# Lipid and metabolite differences between mouse induced pluripotent stem cells and embryonic fibroblasts

Induced pluripotent stem cells are reprogrammed from somatic cells, often fibroblasts, and here they are compared with mouse embryonic fibroblasts. Cold methanol–water extracts were profiled by hydrophilic interaction chromatography with positive-mode electrospray mass spectrometry, covering mainly phospholipids and a few polar metabolites.

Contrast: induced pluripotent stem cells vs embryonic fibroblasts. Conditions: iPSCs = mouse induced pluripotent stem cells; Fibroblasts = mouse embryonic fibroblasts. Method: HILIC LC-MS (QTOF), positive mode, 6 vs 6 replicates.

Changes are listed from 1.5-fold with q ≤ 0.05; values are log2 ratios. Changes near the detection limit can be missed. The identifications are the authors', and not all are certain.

Of 53 compounds compared, 2 were higher and none lower in “iPSCs” than in “Fibroblasts”.

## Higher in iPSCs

| molecule | log2 fold change |
| --- | --- |
| PC P-36:4 | +2.7 |
| PC 38:4 | +1.7 |

The lipids found higher in iPS cells, the plasmalogen PC P-36:4 and PC 38:4, are polyunsaturated species likely carrying arachidonate. Embryonic stem cells show the same pattern, which points to a feature of the pluripotent state.